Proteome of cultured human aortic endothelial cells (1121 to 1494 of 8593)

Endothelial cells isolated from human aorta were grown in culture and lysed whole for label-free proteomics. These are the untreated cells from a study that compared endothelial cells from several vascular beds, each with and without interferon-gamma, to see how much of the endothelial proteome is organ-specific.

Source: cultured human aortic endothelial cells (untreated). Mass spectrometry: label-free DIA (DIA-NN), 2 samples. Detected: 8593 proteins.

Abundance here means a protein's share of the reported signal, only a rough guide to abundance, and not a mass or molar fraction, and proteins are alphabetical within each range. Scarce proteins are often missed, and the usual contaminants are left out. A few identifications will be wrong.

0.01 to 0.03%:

| Gene | Accession | Name |
| --- | --- | --- |
| ABCF1 | Q8NE71 | ATP-binding cassette sub-family F member 1 |
| ABCF2 | Q9UG63 | ATP-binding cassette sub-family F member 2 |
| ACAA2 | P42765 | 3-ketoacyl-CoA thiolase, mitochondrial |
| ACADM | P11310 | Medium-chain specific acyl-CoA dehydrogenase, mitochondrial |
| ACE | P12821 | Angiotensin-converting enzyme |
| ACIN1 | Q9UKV3 | Apoptotic chromatin condensation inducer in the nucleus |
| ACO2 | Q99798 | Aconitate hydratase, mitochondrial |
| ADAMTS1 | Q9UHI8 | A disintegrin and metalloproteinase with thrombospondin motifs 1 |
| ADIRF | Q15847 | Adipogenesis regulatory factor |
| AFG2B | Q9BVQ7 | ATPase family gene 2 protein homolog B |
| AKR7A2 | O43488 | Aflatoxin B1 aldehyde reductase member 2 |
| ALDH3A2 | P51648 | Aldehyde dehydrogenase family 3 member A2 |
| AP1B1 | Q10567 | AP-1 complex subunit beta-1 |
| AP1M1 | Q9BXS5 | AP-1 complex subunit mu-1 |
| AP3S1 | Q92572 | AP-3 complex subunit sigma-1 |
| APOE | P02649 | Apolipoprotein E |
| APP | P05067 | Amyloid-beta precursor protein |
| ARF6 | P62330 | ADP-ribosylation factor 6 |
| ARHGAP18 | Q8N392 | Rho GTPase-activating protein 18 |
| ARNT | P27540 | Aryl hydrocarbon receptor nuclear translocator |
| ASPH | Q12797 | Aspartyl/asparaginyl beta-hydroxylase |
| ATL3 | Q6DD88 | Atlastin-3 |
| ATP5F1EP2 | Q5VTU8 | ATP synthase subunit epsilon-like protein, mitochondrial |
| ATP5MK | Q96IX5 | ATP synthase F(0) complex subunit k, mitochondrial |
| ATP6V1E1 | P36543 | V-type proton ATPase subunit E 1 |
| ATP6V1G1 | O75348 | V-type proton ATPase subunit G 1 |
| BOLA2 | Q9H3K6 | BolA-like protein 2 |
| BTF3 | P20290 | Transcription factor BTF3 |
| BTF3L4 | Q96K17 | Transcription factor BTF3 homolog 4 |
| C1QTNF5 | Q9BXJ0 | Complement C1q tumor necrosis factor-related protein 5 |
| CACYBP | Q9HB71 | Calcyclin-binding protein |
| CARM1 | Q86X55 | Histone-arginine methyltransferase CARM1 |
| CELF1 | Q92879 | CUGBP Elav-like family member 1 |
| CHMP2A | O43633 | Charged multivesicular body protein 2a |
| CPPED1 | Q9BRF8 | Serine/threonine-protein phosphatase CPPED1 |
| CPT1A | P50416 | Carnitine O-palmitoyltransferase 1, liver isoform |
| CSDE1 | O75534 | Cold shock domain-containing protein E1 |
| CSNK2A1 | P68400 | Casein kinase II subunit alpha |
| CSNK2B | P67870 | Casein kinase II subunit beta |
| CTPS1 | P17812 | CTP synthase 1 |
| CTSA | P10619 | Lysosomal protective protein |
| DDX42 | Q86XP3 | ATP-dependent RNA helicase DDX42 |
| DEK | P35659 | Protein DEK |
| DENR | O43583 | Density-regulated protein |
| DNAJC10 | Q8IXB1 | DnaJ homolog subfamily C member 10 |
| DNAJC8 | O75937 | DnaJ homolog subfamily C member 8 |
| DNPEP | Q9ULA0 | Aspartyl aminopeptidase |
| DPP3 | Q9NY33 | Dipeptidyl peptidase 3 |
| DPP7 | Q9UHL4 | Dipeptidyl peptidase 2 |
| DTYMK | P23919 | Thymidylate kinase |
| DYNC1LI2 | O43237 | Cytoplasmic dynein 1 light intermediate chain 2 |
| ECH1 | Q13011 | Delta(3,5)-Delta(2,4)-dienoyl-CoA isomerase, mitochondrial |
| ECHS1 | P30084 | Enoyl-CoA hydratase, mitochondrial |
| ECI2 | O75521 | Enoyl-CoA delta isomerase 2 |
| EEF1E1 | O43324 | Eukaryotic translation elongation factor 1 epsilon-1 |
| EIF4A2 | Q14240 | Eukaryotic initiation factor 4A-II |
| ENAH | Q8N8S7 | Protein enabled homolog |
| EPB41L3 | Q9Y2J2 | Band 4.1-like protein 3 |
| EPHX1 | P07099 | Epoxide hydrolase 1 |
| ERAP1 | Q9NZ08 | Endoplasmic reticulum aminopeptidase 1 |
| ERGIC1 | Q969X5 | Endoplasmic reticulum-Golgi intermediate compartment protein 1 |
| EXOC4 | Q96A65 | Exocyst complex component 4 |
| FAM162A | Q96A26 | Protein FAM162A |
| FARSA | Q9Y285 | Phenylalanine--tRNA ligase alpha subunit |
| FBLN1 | P23142 | Fibulin-1 |
| FEN1 | P39748 | Flap endonuclease 1 |
| FLOT1 | O75955 | Flotillin-1 |
| FLOT2 | Q14254 | Flotillin-2 |
| FUBP3 | Q96I24 | Far upstream element-binding protein 3 |
| G3BP2 | Q9UN86 | Ras GTPase-activating protein-binding protein 2 |
| GCN1 | Q92616 | Stalled ribosome sensor GCN1 |
| GLS | O94925 | Glutaminase kidney isoform, mitochondrial |
| GMDS | O60547 | GDP-mannose 4,6 dehydratase |
| GNAI3 | P08754 | Guanine nucleotide-binding protein G(i) subunit alpha-3 |
| GNPDA1 | P46926 | Glucosamine-6-phosphate deaminase 1 |
| GOT1 | P17174 | Aspartate aminotransferase, cytoplasmic |
| GPX4 | P36969 | Phospholipid hydroperoxide glutathione peroxidase GPX4 |
| GRN | P28799 | Progranulin |
| GSS | P48637 | Glutathione synthetase |
| GSTK1 | Q9Y2Q3 | Glutathione S-transferase kappa 1 |
| HAGH | Q16775 | Hydroxyacylglutathione hydrolase, mitochondrial |
| HDAC2 | Q92769 | Histone deacetylase 2 |
| HEBP1 | Q9NRV9 | Heme-binding protein 1 |
| HEBP2 | Q9Y5Z4 | Heme-binding protein 2 |
| HNRNPUL1 | Q9BUJ2 | Heterogeneous nuclear ribonucleoprotein U-like protein 1 |
| HSD17B4 | P51659 | Peroxisomal multifunctional enzyme type 2 |
| HUWE1 | Q7Z6Z7 | E3 ubiquitin-protein ligase HUWE1 |
| IDE | P14735 | Insulin-degrading enzyme |
| IGF2BP2 | Q9Y6M1 | Insulin-like growth factor 2 mRNA-binding protein 2 |
| IPO9 | Q96P70 | Importin-9 |
| IRGQ | Q8WZA9 | Immunity-related GTPase family Q protein |
| KIF5B | P33176 | Kinesin-1 heavy chain |
| KLC1 | Q07866 | Kinesin light chain 1 |
| KPNA5/KPNA6/KPNA1 | O15131 | Importin subunit alpha-6 |
| LAMA4 | Q16363 | Laminin subunit alpha-4 |
| LAMTOR1 | Q6IAA8 | Ragulator complex protein LAMTOR1 |
| LAMTOR5 | O43504 | Ragulator complex protein LAMTOR5 |
| LARP1 | Q6PKG0 | La-related protein 1 |
| LRRC47 | Q8N1G4 | Leucine-rich repeat-containing protein 47 |
| LSM6 | P62312 | U6 snRNA-associated Sm-like protein LSm6 |
| LUC7L2 | Q9Y383 | Putative RNA-binding protein Luc7-like 2 |
| MACF1 | Q9UPN3 | Microtubule-actin cross-linking factor 1, isoforms 1/2/3/4/5 |
| MAGED2 | Q9UNF1 | Melanoma-associated antigen D2 |
| MAGOH/MAGOHB | P61326 | Protein mago nashi homolog |
| MAN2B1 | O00754 | Lysosomal alpha-mannosidase |
| MAP1S | Q66K74 | Microtubule-associated protein 1S |
| MAP4K4 | O95819 | Mitogen-activated protein kinase kinase kinase kinase 4 |
| MCM3 | P25205 | DNA replication licensing factor MCM3 |
| MCM5 | P33992 | DNA replication licensing factor MCM5 |
| ME2 | P23368 | NAD-dependent malic enzyme, mitochondrial |
| MGST1 | P10620 | Microsomal glutathione S-transferase 1 |
| MGST3 | O14880 | Glutathione S-transferase 3, mitochondrial |
| MRPL12 | P52815 | Large ribosomal subunit protein bL12m |
| MRPL17 | Q9NRX2 | Large ribosomal subunit protein bL17m |
| MRPS34 | P82930 | Small ribosomal subunit protein mS34 |
| MTHFD1L | Q6UB35 | Monofunctional C1-tetrahydrofolate synthase, mitochondrial |
| NCKAP1 | Q9Y2A7 | Nck-associated protein 1 |
| NDUFA4 | O00483 | Cytochrome c oxidase subunit NDUFA4 |
| NDUFB2 | O95178 | NADH dehydrogenase [ubiquinone] 1 beta subcomplex subunit 2, mitochondrial |
| NDUFS1 | P28331 | NADH-ubiquinone oxidoreductase 75 kDa subunit, mitochondrial |
| NDUFS3 | O75489 | NADH dehydrogenase [ubiquinone] iron-sulfur protein 3, mitochondrial |
| NDUFS8 | O00217 | NADH dehydrogenase [ubiquinone] iron-sulfur protein 8, mitochondrial |
| NFS1 | Q9Y697 | Cysteine desulfurase |
| NIPSNAP1 | Q9BPW8 | Protein NipSnap homolog 1 |
| NIPSNAP2 | O75323 | Protein NipSnap homolog 2 |
| NMT1 | P30419 | Glycylpeptide N-tetradecanoyltransferase 1 |
| NNT | Q13423 | NAD(P) transhydrogenase, mitochondrial |
| NRP1 | O14786 | Neuropilin-1 |
| NSDHL | Q15738 | Sterol-4-alpha-carboxylate 3-dehydrogenase, decarboxylating |
| NUDCD1 | Q96RS6 | NudC domain-containing protein 1 |
| NUDT5 | Q9UKK9 | ADP-sugar pyrophosphatase |
| NUP50 | Q9UKX7 | Nuclear pore complex protein Nup50 |
| OXSR1 | O95747 | Serine/threonine-protein kinase OSR1 |
| P4HA1 | P13674 | Prolyl 4-hydroxylase subunit alpha-1 |
| PACSIN2 | Q9UNF0 | Protein kinase C and casein kinase substrate in neurons protein 2 |
| PALMD | Q9NP74 | Palmdelphin |
| PAPSS1 | O43252 | Bifunctional 3'-phosphoadenosine 5'-phosphosulfate synthase 1 |
| PCBD1 | P61457 | Pterin-4-alpha-carbinolamine dehydratase |
| PCYOX1 | Q9UHG3 | Prenylcysteine oxidase 1 |
| PDHA1 | P08559 | Pyruvate dehydrogenase E1 component subunit alpha, somatic form, mitochondrial |
| PDK3 | Q15120 | [Pyruvate dehydrogenase (acetyl-transferring)] kinase isozyme 3, mitochondrial |
| PDLIM4 | P50479 | PDZ and LIM domain protein 4 |
| PFDN5 | Q99471 | Prefoldin subunit 5 |
| PHPT1 | Q9NRX4 | 14 kDa phosphohistidine phosphatase |
| PIR | O00625 | Pirin |
| PITRM1 | Q5JRX3 | Presequence protease, mitochondrial |
| PLS1 | Q14651 | Plastin-1 |
| PML | P29590 | Protein PML |
| PNN | Q9H307 | Pinin |
| PNPO | Q9NVS9 | Pyridoxine-5'-phosphate oxidase |
| PPM1F | P49593 | Protein phosphatase 1F |
| PPT1 | P50897 | Palmitoyl-protein thioesterase 1 |
| PREP | P48147 | Prolyl endopeptidase |
| PRKAR2A | P13861 | cAMP-dependent protein kinase type II-alpha regulatory subunit |
| PRPF8 | Q6P2Q9 | Pre-mRNA-processing-splicing factor 8 |
| PSAT1 | Q9Y617 | Phosphoserine aminotransferase |
| PSME2 | Q9UL46 | Proteasome activator complex subunit 2 |
| PSME4 | Q14997 | Proteasome activator complex subunit 4 |
| PXDN | Q92626 | Peroxidasin homolog |
| RAB14 | P61106 | Ras-related protein Rab-14 |
| RAB1C/RAB1B | Q92928 | Putative Ras-related protein Rab-1C |
| RAB2A/RAB2B | P61019 | Ras-related protein Rab-2A |
| RAB5A | P20339 | Ras-related protein Rab-5A |
| RAD21 | O60216 | Double-strand-break repair protein rad21 homolog |
| RANGAP1 | P46060 | Ran GTPase-activating protein 1 |
| RER1 | O15258 | Protein RER1 |
| RO60 | P10155 | RNA-binding protein RO60 |
| RPE | Q96AT9 | Ribulose-phosphate 3-epimerase |
| RPL36AL | Q969Q0 | Ribosomal protein eL42-like |
| RPL37A | P61513 | Large ribosomal subunit protein eL43 |
| SAE1 | Q9UBE0 | SUMO-activating enzyme subunit 1 |
| SAFB | Q15424 | Scaffold attachment factor B1 |
| SAMM50 | Q9Y512 | Sorting and assembly machinery component 50 homolog |
| SDHA | P31040 | Succinate dehydrogenase [ubiquinone] flavoprotein subunit, mitochondrial |
| SEC24C | P53992 | Protein transport protein Sec24C |
| SEC24D | O94855 | Protein transport protein Sec24D |
| SGSH | P51688 | N-sulphoglucosamine sulphohydrolase |
| SGTA | O43765 | Small glutamine-rich tetratricopeptide repeat-containing protein alpha |
| SH3GLB1 | Q9Y371 | Endophilin-B1 |
| SH3PXD2B | A1X283 | SH3 and PX domain-containing protein 2B |
| SLC1A5 | Q15758 | Neutral amino acid transporter B(0) |
| SLC3A2 | P08195 | Amino acid transporter heavy chain SLC3A2 |
| SLX9 | Q9NSI2 | Ribosome biogenesis protein SLX9 homolog |
| SMAP | O00193 | Small acidic protein |
| SNCG | O76070 | Gamma-synuclein |
| SNRPA | P09012 | U1 small nuclear ribonucleoprotein A |
| SNRPA1 | P09661 | U2 small nuclear ribonucleoprotein A' |
| SQOR | Q9Y6N5 | Sulfide:quinone oxidoreductase, mitochondrial |
| SRP19 | P09132 | Signal recognition particle 19 kDa protein |
| STT3B | Q8TCJ2 | Dolichyl-diphosphooligosaccharide--protein glycosyltransferase subunit STT3B |
| SULT1A1 | P50225 | Sulfotransferase 1A1 |
| SULT1B1 | O43704 | Sulfotransferase 1B1 |
| SUN2 | Q9UH99 | SUN domain-containing protein 2 |
| SUPT16H | Q9Y5B9 | FACT complex subunit SPT16 |
| TARS3/TARS1 | A2RTX5 | Threonine--tRNA ligase 2, cytoplasmic |
| THRAP3 | Q9Y2W1 | Thyroid hormone receptor-associated protein 3 |
| TMEM165 | Q9HC07 | Putative divalent cation/proton antiporter TMEM165 |
| TMEM30A | Q9NV96 | Cell cycle control protein 50A |
| TMEM33 | P57088 | Transmembrane protein 33 |
| TMX1 | Q9H3N1 | Thioredoxin-related transmembrane protein 1 |
| TOMM22 | Q9NS69 | Mitochondrial import receptor subunit TOM22 homolog |
| TOR3A | Q9H497 | Torsin-3A |
| TPM1 | P09493 | Tropomyosin alpha-1 chain |
| TRAP1 | Q12931 | Heat shock protein 75 kDa, mitochondrial |
| TRAPPC3 | O43617 | Trafficking protein particle complex subunit 3 |
| TRIM25 | Q14258 | E3 ubiquitin/ISG15 ligase TRIM25 |
| TRPV2 | Q9Y5S1 | Transient receptor potential cation channel subfamily V member 2 |
| TUBG1 | P23258 | Tubulin gamma-1 chain |
| UCHL3 | P15374 | Ubiquitin carboxyl-terminal hydrolase isozyme L3 |
| UGDH | O60701 | UDP-glucose 6-dehydrogenase |
| UPF1 | Q92900 | Regulator of nonsense transcripts 1 |
| UQCRC1 | P31930 | Cytochrome b-c1 complex subunit 1, mitochondrial |
| UQCRC2 | P22695 | Cytochrome b-c1 complex subunit 2, mitochondrial |
| VMA21 | Q3ZAQ7 | Vacuolar ATPase assembly integral membrane protein VMA21 |
| WASF2 | Q9Y6W5 | Actin-binding protein WASF2 |
| XPO1 | O14980 | Exportin-1 |
| YKT6 | O15498 | Synaptobrevin homolog YKT6 |
| ZNF207 | O43670 | BUB3-interacting and GLEBS motif-containing protein ZNF207 |
| ZRANB2 | O95218 | Zinc finger Ran-binding domain-containing protein 2 |
| ZW10 | O43264 | Centromere/kinetochore protein zw10 homolog |
| ZZEF1 | O43149 | Zinc finger ZZ-type and EF-hand domain-containing protein 1 |

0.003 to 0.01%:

| Symbol | Protein id | Description |
| --- | --- | --- |
| ADAMTS4 | O75173 | A disintegrin and metalloproteinase with thrombospondin motifs 4 |
| ADAR | P55265 | Double-stranded RNA-specific adenosine deaminase |
| ADK | P55263 | Adenosine kinase |
| AKAP12 | Q02952 | A-kinase anchor protein 12 |
| AKR1C3 | P42330 | Aldo-keto reductase family 1 member C3 |
| AP2A2 | O94973 | AP-2 complex subunit alpha-2 |
| ARHGAP1 | Q07960 | Rho GTPase-activating protein 1 |
| ARHGEF1 | Q92888 | Rho guanine nucleotide exchange factor 1 |
| ATAD3B/ATAD3A | Q5T9A4 | ATPase family AAA domain-containing protein 3B |
| ATXN2L | Q8WWM7 | Ataxin-2-like protein |
| BAG6 | P46379 | Large proline-rich protein BAG6 |
| BCAT1 | P54687 | Branched-chain-amino-acid aminotransferase, cytosolic |
| BPGM | P07738 | Bisphosphoglycerate mutase |
| CAMK2D | Q13557 | Calcium/calmodulin-dependent protein kinase type II subunit delta |
| CAVIN3 | Q969G5 | Caveolae-associated protein 3 |
| CBX1 | P83916 | Chromobox protein homolog 1 |
| CEPT1 | Q9Y6K0 | Choline/ethanolaminephosphotransferase 1 |
| CLNS1A | P54105 | Methylosome subunit pICln |
| CMBL | Q96DG6 | Carboxymethylenebutenolidase homolog |
| COL1A1 | P02452 | Collagen alpha-1(I) chain |
| COL5A1 | P20908 | Collagen alpha-1(V) chain |
| COPS2 | P61201 | COP9 signalosome complex subunit 2 |
| COPS6 | Q7L5N1 | COP9 signalosome complex subunit 6 |
| CPNE3 | O75131 | Copine-3 |
| CPOX | P36551 | Oxygen-dependent coproporphyrinogen-III oxidase, mitochondrial |
| CTNNBL1 | Q8WYA6 | Beta-catenin-like protein 1 |
| CUL4B | Q13620 | Cullin-4B |
| CYB5B | O43169 | Cytochrome b5 type B |
| CYFIP1 | Q7L576 | Cytoplasmic FMR1-interacting protein 1 |
| CZIB | Q9NWV4 | CXXC motif containing zinc binding protein |
| DCTN3 | O75935 | Dynactin subunit 3 |
| DDX19A/DDX19B | Q9NUU7 | ATP-dependent RNA helicase DDX19A |
| DKC1 | O60832 | H/ACA ribonucleoprotein complex subunit DKC1 |
| DNAJA2 | O60884 | DnaJ homolog subfamily A member 2 |
| DNM2 | P50570 | Dynamin-2 |
| DRG1 | Q9Y295 | Developmentally-regulated GTP-binding protein 1 |
| DUT | P33316 | Deoxyuridine 5'-triphosphate nucleotidohydrolase, mitochondrial |
| DYNC1LI1 | Q9Y6G9 | Cytoplasmic dynein 1 light intermediate chain 1 |
| EI24 | O14681 | Etoposide-induced protein 2.4 homolog |
| EIF2A | Q9BY44 | Eukaryotic translation initiation factor 2A |
| EIF3I | Q13347 | Eukaryotic translation initiation factor 3 subunit I |
| EIF3J | O75822 | Eukaryotic translation initiation factor 3 subunit J |
| ELMO1 | Q92556 | Engulfment and cell motility protein 1 |
| EMD | P50402 | Emerin |
| EPHA2 | P29317 | Ephrin type-A receptor 2 |
| ERO1A | Q96HE7 | ERO1-like protein alpha |
| FAM114A1 | Q8IWE2 | Protein NOXP20 |
| FCGRT | P55899 | IgG receptor FcRn large subunit p51 |
| FERMT2 | Q96AC1 | Fermitin family homolog 2 |
| FLII | Q13045 | Protein flightless-1 homolog |
| GALNT2 | Q10471 | Polypeptide N-acetylgalactosaminyltransferase 2 |
| GAR1 | Q9NY12 | H/ACA ribonucleoprotein complex subunit 1 |
| GNAQ | P50148 | Guanine nucleotide-binding protein G(q) subunit alpha |
| GNL1 | P36915 | Guanine nucleotide-binding protein-like 1 |
| GORASP2 | Q9H8Y8 | Golgi reassembly-stacking protein 2 |
| GTF2I | P78347 | General transcription factor II-I |
| GYS1 | P13807 | Glycogen [starch] synthase, muscle |
| H1-10 | Q92522 | Histone H1.10 |
| HACD3 | Q9P035 | Very-long-chain (3R)-3-hydroxyacyl-CoA dehydratase 3 |
| HCFC1 | P51610 | Host cell factor 1 |
| HGS | O14964 | Hepatocyte growth factor-regulated tyrosine kinase substrate |
| HIP1R | O75146 | Huntingtin-interacting protein 1-related protein |
| HSD17B12 | Q53GQ0 | Very-long-chain 3-oxoacyl-CoA reductase |
| IDH3A | P50213 | Isocitrate dehydrogenase [NAD] subunit alpha, mitochondrial |
| IGF2R | P11717 | Cation-independent mannose-6-phosphate receptor |
| IGFBP7 | Q16270 | Insulin-like growth factor-binding protein 7 |
| ISOC1 | Q96CN7 | Isochorismatase domain-containing protein 1 |
| JPT2 | Q9H910 | Jupiter microtubule associated homolog 2 |
| KPNA4 | O00629 | Importin subunit alpha-3 |
| KTN1 | Q86UP2 | Kinectin |
| LANCL1 | O43813 | Glutathione S-transferase LANCL1 |
| LBR | Q14739 | Delta(14)-sterol reductase LBR |
| LETM1 | O95202 | Mitochondrial proton/calcium exchanger protein |
| LZIC | Q8WZA0 | Protein LZIC |
| MPST | P25325 | 3-mercaptopyruvate sulfurtransferase |
| MRPL15 | Q9P015 | Large ribosomal subunit protein uL15m |
| MRPL22 | Q9NWU5 | Large ribosomal subunit protein uL22m |
| MRPL45 | Q9BRJ2 | Large ribosomal subunit protein mL45 |
| MTA2 | O94776 | Metastasis-associated protein MTA2 |
| MYBBP1A | Q9BQG0 | Myb-binding protein 1A |
| NAE1 | Q13564 | NEDD8-activating enzyme E1 regulatory subunit |
| NAT10 | Q9H0A0 | RNA cytidine acetyltransferase |
| NCOR2 | Q9Y618 | Nuclear receptor corepressor 2 |
| NDRG3 | Q9UGV2 | Protein NDRG3 |
| NDUFA2 | O43678 | NADH dehydrogenase [ubiquinone] 1 alpha subcomplex subunit 2 |
| NDUFA9 | Q16795 | NADH dehydrogenase [ubiquinone] 1 alpha subcomplex subunit 9, mitochondrial |
| NDUFB11 | Q9NX14 | NADH dehydrogenase [ubiquinone] 1 beta subcomplex subunit 11, mitochondrial |
| NDUFB3 | O43676 | NADH dehydrogenase [ubiquinone] 1 beta subcomplex subunit 3 |
| NDUFB9 | Q9Y6M9 | NADH dehydrogenase [ubiquinone] 1 beta subcomplex subunit 9 |
| NDUFV1 | P49821 | NADH dehydrogenase [ubiquinone] flavoprotein 1, mitochondrial |
| NOMO1/NOMO2 | Q15155 | BOS complex subunit NOMO1 |
| NOP2 | P46087 | 28S rRNA (cytosine(4447)-C(5))-methyltransferase |
| NOP56 | O00567 | Nucleolar protein 56 |
| NPC1 | O15118 | NPC intracellular cholesterol transporter 1 |
| NPLOC4 | Q8TAT6 | Nuclear protein localization protein 4 homolog |
| NUBP1 | P53384 | Cytosolic Fe-S cluster assembly factor NUBP1 |
| NUP214 | P35658 | Nuclear pore complex protein Nup214 |
| OCIAD1 | Q9NX40 | OCIA domain-containing protein 1 |
| PDCD4 | Q53EL6 | Programmed cell death protein 4 |
| PDXK | O00764 | Pyridoxal kinase |
| PIN1 | Q13526 | Peptidyl-prolyl cis-trans isomerase NIMA-interacting 1 |
| PITPNA | Q00169 | Phosphatidylinositol transfer protein alpha isoform |
| PPP1R7 | Q15435 | Protein phosphatase 1 regulatory subunit 7 |
| PQBP1 | O60828 | Polyglutamine-binding protein 1 |
| PRPF40A | O75400 | Pre-mRNA-processing factor 40 homolog A |
| PRPF6 | O94906 | Pre-mRNA-processing factor 6 |
| PRPS2/PRPS1 | P11908 | Ribose-phosphate pyrophosphokinase 2 |
| PTBP2 | Q9UKA9 | Polypyrimidine tract-binding protein 2 |
| RAB13 | P51153 | Ras-related protein Rab-13 |
| RAB1A | P62820 | Ras-related protein Rab-1A |
| RAB6A | P20340 | Ras-related protein Rab-6A |
| RAD23A | P54725 | UV excision repair protein RAD23 homolog A |
| RAI14 | Q9P0K7 | Ankycorbin |
| RAP1GDS1 | P52306 | Rap1 GTPase-GDP dissociation stimulator 1 |
| RPA2 | P15927 | Replication protein A 32 kDa subunit |
| SEPTIN11 | Q9NVA2 | Septin-11 |
| SF3A1 | Q15459 | Splicing factor 3A subunit 1 |
| SF3A2 | Q15428 | Splicing factor 3A subunit 2 |
| SLC25A1 | P53007 | Tricarboxylate transport protein, mitochondrial |
| SMU1 | Q2TAY7 | WD40 repeat-containing protein SMU1 |
| SRSF10 | O75494 | Serine/arginine-rich splicing factor 10 |
| STAT3 | P40763 | Signal transducer and activator of transcription 3 |
| STAU1 | O95793 | Double-stranded RNA-binding protein Staufen homolog 1 |
| SUGT1 | Q9Y2Z0 | Protein SGT1 homolog |
| SUMF2 | Q8NBJ7 | Inactive C-alpha-formylglycine-generating enzyme 2 |
| SYNE2 | Q8WXH0 | Nesprin-2 |
| TFAM | Q00059 | Transcription factor A, mitochondrial |
| TFG | Q92734 | Protein TFG |
| THYN1 | Q9P016 | Thymocyte nuclear protein 1 |
| TIPRL | O75663 | TIP41-like protein |
| TJP1 | Q07157 | Tight junction protein 1 |
| TM9SF4 | Q92544 | Transmembrane 9 superfamily member 4 |
| TMED5 | Q9Y3A6 | Transmembrane emp24 domain-containing protein 5 |
| TMEM109 | Q9BVC6 | Voltage-gated monoatomic cation channel TMEM109 |
| TMEM201 | Q5SNT2 | Transmembrane protein 201 |
| TMX3 | Q96JJ7 | Protein disulfide-isomerase TMX3 |
| TOMM40 | O96008 | Mitochondrial import receptor subunit TOM40 homolog |
| TP53BP1 | Q12888 | TP53-binding protein 1 |
| TPP2 | P29144 | Tripeptidyl-peptidase 2 |
| TRMT112 | Q9UI30 | Multifunctional methyltransferase subunit TRM112-like protein |
| TTC1 | Q99614 | Tetratricopeptide repeat protein 1 |
| TUBB4B/TUBB2A/TUBB2B | P68371 | Tubulin beta-4B chain |
| TWF1 | Q12792 | Twinfilin-1 |
| UBA3 | Q8TBC4 | NEDD8-activating enzyme E1 catalytic subunit |
| UBA6 | A0AVT1 | Ubiquitin-like modifier-activating enzyme 6 |
| UBAP2L | Q14157 | Ubiquitin-associated protein 2-like |
| UBE2E1/UBE2E3/UBE2E2 | P51965 | Ubiquitin-conjugating enzyme E2 E1 |
| UBE2Z | Q9H832 | Ubiquitin-conjugating enzyme E2 Z |
| VPS29 | Q9UBQ0 | Vacuolar protein sorting-associated protein 29 |
| VPS41 | P49754 | Vacuolar protein sorting-associated protein 41 homolog |
| WWTR1 | Q9GZV5 | WW domain-containing transcription regulator protein 1 |
| XPNPEP1 | Q9NQW7 | Xaa-Pro aminopeptidase 1 |
| ZNF706 | Q9Y5V0 | Zinc finger protein 706 |